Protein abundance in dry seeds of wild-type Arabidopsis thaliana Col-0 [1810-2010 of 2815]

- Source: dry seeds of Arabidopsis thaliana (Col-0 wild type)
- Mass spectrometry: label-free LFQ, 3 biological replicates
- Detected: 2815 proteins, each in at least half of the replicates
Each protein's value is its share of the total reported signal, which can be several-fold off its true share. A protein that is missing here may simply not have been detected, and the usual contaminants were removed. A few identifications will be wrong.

| rank | gene | name | share (ppm) | found in |
| --- | --- | --- | --- | --- |
| 1810 | At5g61970 | Signal recognition particle subunit SRP68 | 23 | 3/3 |
| 1811 | UGT90A1 | UDP-glycosyltransferase 90A1 | 23 | 3/3 |
| 1812 | RPL3A | Large ribosomal subunit protein uL3c | 23 | 3/3 |
| 1813 | P5CSB | Delta-1-pyrroline-5-carboxylate synthase B | 23 | 3/3 |
| 1814 | RH11 | DEAD-box ATP-dependent RNA helicase 11 | 23 | 3/3 |
| 1815 | SUFE1 | SufE-like protein 1, chloroplastic/mitochondrial | 23 | 2/3 |
| 1816 | NCER1 | Neutral ceramidase 1 | 23 | 3/3 |
| 1817 | P4H3 | Probable prolyl 4-hydroxylase 3 | 23 | 3/3 |
| 1818 | At4g36945 | PI-PLC X domain-containing protein At5g67130 | 23 | 3/3 |
| 1819 | GAPCP1 | Glyceraldehyde-3-phosphate dehydrogenase GAPCP1, chloroplastic | 22 | 3/3 |
| 1820 | GSTF6/GSTF7 | Glutathione S-transferase F6 | 22 | 2/3 |
| 1821 | DRP1E | Phragmoplastin DRP1E | 22 | 3/3 |
| 1822 | PEX14 | Peroxisomal membrane protein PEX14 | 22 | 3/3 |
| 1823 | ENDO4 | Endonuclease 4 | 22 | 3/3 |
| 1824 | At1g66070 | Eukaryotic translation initiation factor 3 subunit J | 22 | 3/3 |
| 1825 | RZ1C | Glycine-rich RNA-binding protein RZ1C | 22 | 3/3 |
| 1826 | AT5G08050.1 |  | 22 | 3/3 |
| 1827 | AT5G41970.1 |  | 22 | 3/3 |
| 1828 | LACS8 | Long chain acyl-CoA synthetase 8 | 22 | 3/3 |
| 1829 | At1g21680 | DPP6 N-terminal domain-like protein | 22 | 3/3 |
| 1830 | MORF5 | Multiple organellar RNA editing factor 5, chloroplastic/mitochondrial | 22 | 2/3 |
| 1831 | At1g52510 | (thale cress) hypothetical protein | 22 | 2/3 |
| 1832 | WRKY32 | Probable WRKY transcription factor 32 | 22 | 3/3 |
| 1833 | AATP1 | ADP,ATP carrier protein 1, chloroplastic | 22 | 3/3 |
| 1834 | PSAT1 | Phosphoserine aminotransferase 1, chloroplastic | 22 | 3/3 |
| 1835 | At2g14835 | Expressed protein | 22 | 3/3 |
| 1836 | MRF3 | MA3 DOMAIN-CONTAINING TRANSLATION REGULATORY FACTOR 3 | 22 | 3/3 |
| 1837 | IGPS | Indole-3-glycerol phosphate synthase, chloroplastic | 22 | 3/3 |
| 1838 | At2g37500 | Arginine biosynthesis bifunctional protein ArgJ, chloroplastic | 22 | 3/3 |
| 1839 | TIC40 | Protein TIC 40, chloroplastic | 22 | 3/3 |
| 1840 | ACX2 | Acyl-coenzyme A oxidase 2, peroxisomal | 22 | 3/3 |
| 1841 | GC6 | Golgin candidate 6 | 22 | 3/3 |
| 1842 | CRWN4/BCAT5 | Protein CROWDED NUCLEI 4 | 22 | 3/3 |
| 1843 | IMK3 | Probable leucine-rich repeat receptor-like protein kinase IMK3 | 22 | 3/3 |
| 1844 | At1g27150 | T7N9.21 | 22 | 3/3 |
| 1845 | TIM13 | Mitochondrial import inner membrane translocase subunit TIM13 | 22 | 3/3 |
| 1846 | ECH2 | Enoyl-CoA hydratase 2, peroxisomal | 22 | 3/3 |
| 1847 | IMPA4 | Importin subunit alpha-4 | 21 | 3/3 |
| 1848 | At3g02880 | Probable inactive receptor kinase At3g02880 | 21 | 3/3 |
| 1849 | MAGO | Protein mago nashi homolog | 21 | 3/3 |
| 1850 | At3g10200 | Probable methyltransferase PMT6 | 21 | 2/3 |
| 1851 | RPS9C | Small ribosomal subunit protein uS4y | 21 | 3/3 |
| 1852 | PLP3 | Patatin-like protein 3 | 21 | 3/3 |
| 1853 | AT1G03230.1 |  | 21 | 3/3 |
| 1854 | PHYB | Phytochrome B | 21 | 3/3 |
| 1855 | At3g62580 | Late embryogenesis abundant protein (LEA) family protein | 21 | 2/3 |
| 1856 | At1g80500 | Trafficking protein particle complex subunit 2 | 21 | 3/3 |
| 1857 | BSL2 | Serine/threonine-protein phosphatase BSL2 | 21 | 3/3 |
| 1858 | RABG3E | Ras-related protein RABG3e | 21 | 2/3 |
| 1859 | FATA | Oleoyl-acyl carrier protein thioesterase 1, chloroplastic | 21 | 3/3 |
| 1860 | CRT3 | Calreticulin-3 | 21 | 3/3 |
| 1861 | RPL13D | Large ribosomal subunit protein eL13x | 21 | 3/3 |
| 1862 | At2g16595 | Translocon-associated protein subunit alpha | 21 | 2/3 |
| 1863 | NLP2 | Deaminated glutathione amidase, chloroplastic/cytosolic | 21 | 3/3 |
| 1864 | ISS1 | Aromatic aminotransferase ISS1 | 21 | 3/3 |
| 1865 | GET3B | ATPase GET3B | 21 | 2/3 |
| 1866 | UPP | Uracil phosphoribosyltransferase, chloroplastic | 21 | 3/3 |
| 1867 | SDT | Spermidine sinapoyl-CoA acyltransferase | 21 | 3/3 |
| 1868 | NRPB9A | DNA-directed RNA polymerases II, IV and V subunit 9A | 21 | 3/3 |
| 1869 | WIN1 | Acetylornithine aminotransferase, chloroplastic/mitochondrial | 21 | 3/3 |
| 1870 | PPOX1 | Pyridoxine/pyridoxamine 5'-phosphate oxidase 1, chloroplastic | 21 | 3/3 |
| 1871 | RHM1/RHM3 | Trifunctional UDP-glucose 4,6-dehydratase/UDP-4-keto-6-deoxy-D-glucose 3,5-epimerase/UDP-4-keto-L-rhamnose-reductase RHM1 | 21 | 3/3 |
| 1872 | RPN9B | 26S proteasome non-ATPase regulatory subunit 13 homolog B | 21 | 3/3 |
| 1873 | GLIP6 | GDSL esterase/lipase 6 | 21 | 3/3 |
| 1874 | At4g13730 | Ypt/Rab-GAP domain of gyp1p superfamily protein | 21 | 2/3 |
| 1875 | TIM9 | Mitochondrial import inner membrane translocase subunit TIM9 | 21 | 3/3 |
| 1876 | ISPH | 4-hydroxy-3-methylbut-2-enyl diphosphate reductase, chloroplastic | 21 | 3/3 |
| 1877 | LFG3 | Protein LIFEGUARD 3 | 21 | 3/3 |
| 1878 | ARGAH1/ARGAH2 | Arginase 1, mitochondrial | 21 | 3/3 |
| 1879 | TIC32 | Short-chain dehydrogenase TIC 32, chloroplastic | 21 | 3/3 |
| 1880 | At4g08310 | AT4G08310 protein | 20 | 3/3 |
| 1881 | CYP37 | Peptidyl-prolyl cis-trans isomerase CYP37, chloroplastic | 20 | 3/3 |
| 1882 | MDAR2 | Monodehydroascorbate reductase 2 | 20 | 3/3 |
| 1883 | At4g33740 | Myb-like protein X | 20 | 3/3 |
| 1884 | At2g28720 | Histone H2B.3 | 20 | 2/3 |
| 1885 | ENODL13 | Early nodulin-like protein 13 | 20 | 2/3 |
| 1886 | At4g39680 | SAP domain-containing protein | 20 | 3/3 |
| 1887 | EIF2A | Eukaryotic translation initiation factor 2 subunit alpha | 20 | 3/3 |
| 1888 | COX5B-2 | Cytochrome c oxidase subunit 5b-2, mitochondrial | 20 | 3/3 |
| 1889 | RBL15 | Rhomboid-like protein 15 | 20 | 2/3 |
| 1890 | At1g36730 | Probable eukaryotic translation initiation factor 5-1 | 20 | 3/3 |
| 1891 | AXS2 | UDP-D-apiose/UDP-D-xylose synthase 2 | 20 | 3/3 |
| 1892 | At5g14450 | GDSL esterase/lipase At5g14450 | 20 | 3/3 |
| 1893 | At1g31730 | AP-4 complex subunit epsilon | 20 | 3/3 |
| 1894 | At1g75220/At1g19450 | Sugar transporter ERD6-like 6 | 20 | 3/3 |
| 1895 | SFR2 | Galactolipid galactosyltransferase SFR2, chloroplastic | 20 | 3/3 |
| 1896 | SWO1 | Protein SWOLLEN 1 | 20 | 3/3 |
| 1897 | At5g60760 | P-loop NTPase domain-containing protein LPA1 homolog 1 | 20 | 3/3 |
| 1898 | RABA5B/RABA5A | Ras-related protein RABA5b | 20 | 3/3 |
| 1899 | RNS1 | Ribonuclease 1 | 20 | 3/3 |
| 1900 | At4g01040 | Chitinase domain-containing protein 1 | 20 | 3/3 |
| 1901 | At1g60420 | Probable nucleoredoxin 1 | 20 | 3/3 |
| 1902 | PAE3 | Pectin acetylesterase 3 | 20 | 3/3 |
| 1903 | NSP1 | Thiohydroximate-O-sulfate sulfur/sulfate-lyase (nitrile-forming) NSP1 | 20 | 3/3 |
| 1904 | AT3G61040.1 | cytochrome P450, family 76, subfamily C, polypeptide 7 | 20 | 3/3 |
| 1905 | At1g52730 | Serine-threonine kinase receptor-associated protein | 20 | 3/3 |
| 1906 | At1g76140 | Prolyl endopeptidase | 20 | 3/3 |
| 1907 | ARP4 | Actin-related protein 4 | 20 | 3/3 |
| 1908 | AT1G61990.2 |  | 20 | 2/3 |
| 1909 | UMK1 | Probable UMP-CMP kinase 1 | 20 | 3/3 |
| 1910 | PRP39-1 | Pre-mRNA-processing factor 39-1 | 20 | 3/3 |
| 1911 | At2g44525 | NADH dehydrogenase [ubiquinone] 1 alpha subcomplex assembly factor 3 | 20 | 3/3 |
| 1912 | CSN2 | COP9 signalosome complex subunit 2 | 20 | 3/3 |
| 1913 | AIG2LB | AIG2-like protein B | 20 | 3/3 |
| 1914 | SYP51 | Syntaxin-51 | 20 | 3/3 |
| 1915 | At5g12950 | Proline-tRNA ligase (DUF1680) | 20 | 3/3 |
| 1916 | ERF1-2/ERF1-3 | Eukaryotic peptide chain release factor subunit 1-2 | 19 | 3/3 |
| 1917 | CEP1 | KDEL-tailed cysteine endopeptidase CEP1 | 19 | 3/3 |
| 1918 | PP2A1/PP2A2 | Serine/threonine-protein phosphatase PP2A-1 catalytic subunit | 19 | 3/3 |
| 1919 | PXG4 | Probable peroxygenase 4 | 19 | 3/3 |
| 1920 | At5g15910 | NAD(P)-binding Rossmann-fold superfamily protein | 19 | 3/3 |
| 1921 | VHA-B2 | V-type proton ATPase subunit B2 | 19 | 3/3 |
| 1922 | ARP7 | Actin-related protein 7 | 19 | 3/3 |
| 1923 | At4g32920 | Uncharacterized protein AT4g32920 | 19 | 3/3 |
| 1924 | MET1 | Protein MET1, chloroplastic | 19 | 3/3 |
| 1925 | HRD3A | ERAD-associated E3 ubiquitin-protein ligase component HRD3A | 19 | 3/3 |
| 1926 | TIM10 | Mitochondrial import inner membrane translocase subunit TIM10 | 19 | 3/3 |
| 1927 | At1g70570 | Anthranilate phosphoribosyltransferase | 19 | 3/3 |
| 1928 | At5g42770 | (thale cress) hypothetical protein | 19 | 3/3 |
| 1929 | AE7 | Protein AE7 | 19 | 3/3 |
| 1930 | At5g08100 | Isoaspartyl peptidase/L-asparaginase 1 | 19 | 3/3 |
| 1931 | CHLP | Geranylgeranyl diphosphate reductase, chloroplastic | 19 | 3/3 |
| 1932 | PDR2 | Probable manganese-transporting ATPase PDR2 | 19 | 3/3 |
| 1933 | RAR1 | Cysteine and histidine-rich domain-containing protein RAR1 | 19 | 3/3 |
| 1934 | At1g05150 | Uncharacterized TPR repeat-containing protein At1g05150 | 19 | 3/3 |
| 1935 | At2g45060 | RGS1 and HXK1 Interacting Protein 1 | 19 | 3/3 |
| 1936 | DRP3A | Dynamin-related protein 3A | 19 | 3/3 |
| 1937 | At1g04830 | Ypt/Rab-GAP domain of gyp1p superfamily protein | 19 | 3/3 |
| 1938 | DIT2-1 | Dicarboxylate transporter 2.1, chloroplastic | 19 | 3/3 |
| 1939 | SDF2 | Stromal cell-derived factor 2-like protein | 19 | 3/3 |
| 1940 | SAL1 | 3'(2'),5'-bisphosphate nucleotidase 1 | 19 | 3/3 |
| 1941 | AKR4C9 | NADPH-dependent aldo-keto reductase, chloroplastic | 19 | 3/3 |
| 1942 | CXE12 | Probable carboxylesterase 12 | 19 | 3/3 |
| 1943 | At1g35220 | FAM91 carboxy-terminus protein | 19 | 2/3 |
| 1944 | PROC1 | Pyrroline-5-carboxylate reductase | 18 | 2/3 |
| 1945 | UGT89B1 | Flavonol 3-O-glucosyltransferase UGT89B1 | 18 | 3/3 |
| 1946 | SSRP1 | FACT complex subunit SSRP1 | 18 | 3/3 |
| 1947 | TOM2AH2 | Tetraspanin-18 | 18 | 3/3 |
| 1948 | SDH2-2 | Succinate dehydrogenase [ubiquinone] iron-sulfur subunit 2, mitochondrial | 18 | 2/3 |
| 1949 | NAP1;2 | Nucleosome assembly protein 1;2 | 18 | 3/3 |
| 1950 | At2g35040 | MGS-like domain-containing protein | 18 | 3/3 |
| 1951 | HMT-2 | Homocysteine S-methyltransferase 2 | 18 | 3/3 |
| 1952 | TPR1 | Topless-related protein 1 | 18 | 3/3 |
| 1953 | ENO3 | Cytosolic enolase 3 | 18 | 3/3 |
| 1954 | At3g21360 | Clavaminate synthase-like protein At3g21360 | 18 | 3/3 |
| 1955 | At5g17530 | phosphoglucomutase (alpha-D-glucose-1,6-bisphosphate-dependent) | 18 | 3/3 |
| 1956 | PSBQ2 | Oxygen-evolving enhancer protein 3-2, chloroplastic | 18 | 3/3 |
| 1957 | ETFA | Electron transfer flavoprotein subunit alpha, mitochondrial | 18 | 3/3 |
| 1958 | PMDH2 | Malate dehydrogenase 2, peroxisomal | 18 | 3/3 |
| 1959 | NUP155 | Nuclear pore complex protein NUP155 | 18 | 3/3 |
| 1960 | UBC10/UBC9/UBC8/… | Ubiquitin-conjugating enzyme E2 10 | 18 | 2/3 |
| 1961 | PDF1 | Protodermal factor 1 | 18 | 3/3 |
| 1962 | At2g20360 | NADH dehydrogenase [ubiquinone] 1 alpha subcomplex subunit 9, mitochondrial | 18 | 3/3 |
| 1963 | FOLD2 | Bifunctional protein FolD 2 | 18 | 2/3 |
| 1964 | AT5G17170.1 | enhancer of sos3-1 | 18 | 2/3 |
| 1965 | At1g65820 | Glutathione S-transferase 3, mitochondrial | 18 | 3/3 |
| 1966 | PME31 | Pectinesterase 31 | 18 | 3/3 |
| 1967 | BGLU18 | Beta-D-glucopyranosyl abscisate beta-glucosidase | 18 | 3/3 |
| 1968 | CHMP1B/CHMP1A | ESCRT-related protein CHMP1B | 18 | 3/3 |
| 1969 | At2g29340 | Tropinone reductase homolog At2g29340 | 18 | 3/3 |
| 1970 | PFK3 | ATP-dependent 6-phosphofructokinase 3 | 18 | 3/3 |
| 1971 | At1g27090 | (thale cress) hypothetical protein | 18 | 3/3 |
| 1972 | DEGP1 | Protease Do-like 1, chloroplastic | 18 | 3/3 |
| 1973 | MAP1A | Methionine aminopeptidase 1A | 18 | 3/3 |
| 1974 | At5g56590 | Glucan endo-1,3-beta-glucosidase 13 | 18 | 3/3 |
| 1975 | At5g11810 | Uncharacterized protein | 18 | 3/3 |
| 1976 | RABG3A/RABG2 | Ras-related protein RABG3a | 18 | 3/3 |
| 1977 | TOM20-4 | Mitochondrial import receptor subunit TOM20-4 | 18 | 2/3 |
| 1978 | SPDSYN2 | Spermidine synthase 2 | 18 | 3/3 |
| 1979 | RHIP1 | RGS1-HXK1-interacting protein 1 | 18 | 3/3 |
| 1980 | At4g12340 | AT4g12340/T4C9_180 | 18 | 3/3 |
| 1981 | At1g67680 | Signal recognition particle subunit SRP72 | 18 | 3/3 |
| 1982 | CBSDUF3 | DUF21 domain-containing protein At2g14520 | 18 | 3/3 |
| 1983 | CCOAOMT1 | Caffeoyl-CoA O-methyltransferase 1 | 18 | 2/3 |
| 1984 | NUA | Nuclear-pore anchor | 18 | 3/3 |
| 1985 | At2g38710 | Uncharacterized protein At2g38710 | 18 | 3/3 |
| 1986 | UGT84A2 | UDP-glycosyltransferase 84A2 | 17 | 3/3 |
| 1987 | NIFU4 | NifU-like protein 4, mitochondrial | 17 | 3/3 |
| 1988 | At1g42480 | TLR4 regulator/MIR-interacting MSAP protein | 17 | 3/3 |
| 1989 | AL6 | PHD finger protein ALFIN-LIKE 6 | 17 | 3/3 |
| 1990 | EBS/At4g04260 | Chromatin remodeling protein EBS | 17 | 3/3 |
| 1991 | RABA5C/RABA5D | Ras-related protein RABA5c | 17 | 3/3 |
| 1992 | At1g64710 | Alcohol dehydrogenase-like 4 | 17 | 3/3 |
| 1993 | RER3 | Protein RETICULATA-RELATED 3, chloroplastic | 17 | 3/3 |
| 1994 | HSP90-6 | Heat shock protein 90-6, mitochondrial | 17 | 3/3 |
| 1995 | MTK | Methylthioribose kinase | 17 | 2/3 |
| 1996 | At5g20060 | Alpha/beta-Hydrolases superfamily protein | 17 | 3/3 |
| 1997 | FAB2 | Stearoyl-[acyl-carrier-protein] 9-desaturase 7, chloroplastic | 17 | 3/3 |
| 1998 | NTR2 | Thioredoxin reductase 2 | 17 | 3/3 |
| 1999 | ACP4 | Acyl carrier protein 4, chloroplastic | 17 | 3/3 |
| 2000 | MFP1 | MAR-binding filament-like protein 1 | 17 | 3/3 |
| 2001 | At5g64130 | (thale cress) hypothetical protein | 17 | 3/3 |
| 2002 | FMT | Clustered mitochondria protein | 17 | 3/3 |
| 2003 | WHY3 | Single-stranded DNA-binding protein WHY3, chloroplastic | 17 | 3/3 |
| 2004 | PMDH1 | Malate dehydrogenase 1, peroxisomal | 17 | 3/3 |
| 2005 | OXP1 | 5-oxoprolinase 1 | 17 | 3/3 |
| 2006 | At1g64330 | At1g64330 | 17 | 3/3 |
| 2007 | FTSZ1 | Cell division protein FtsZ homolog 1, chloroplastic | 17 | 3/3 |
| 2008 | RPL24 | Large ribosomal subunit protein uL24c | 17 | 3/3 |
| 2009 | SSL10 | Protein STRICTOSIDINE SYNTHASE-LIKE 10 | 17 | 3/3 |
| 2010 | PDX2 | Probable pyridoxal 5'-phosphate synthase subunit PDX2 | 17 | 2/3 |